**VIT_14s0108g01560 (Alpha-1,4 glucan phosphorylase) in Vitis vinifera**

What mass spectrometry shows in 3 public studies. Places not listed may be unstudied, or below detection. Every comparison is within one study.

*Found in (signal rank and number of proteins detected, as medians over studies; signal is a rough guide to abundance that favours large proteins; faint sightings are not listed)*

• berry mesocarp	no. 340 of 1400 (1 study)
• young leaf	no. 610 of 2400 (1 study)
• young leaf (Vitis vinifera with Grapevine red blotch virus)	no. 660 of 2400 (1 study)
• leaf (Vitis vinifera with Grapevine red blotch virus)	no. 990 of 3000 (1 study)
• leaf	no. 1100 of 2900 (1 study)
• berry skin (Vitis vinifera with Vitis berlandieri with Vitis riparia)	no. 680 of 1000 (1 study)
• berry skin	no. 680 of 1000 (1 study)

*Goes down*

• berry mesocarp of Niagara Rosada grapevine | veraison vs pre-veraison | 1.6-fold (n=3)
• berry mesocarp of Niagara Rosada grapevine | post-veraison vs pre-veraison | 2.6-fold (n=3)
• berry mesocarp of Niagara Rosada grapevine | post-veraison vs veraison | 1.6-fold (n=3)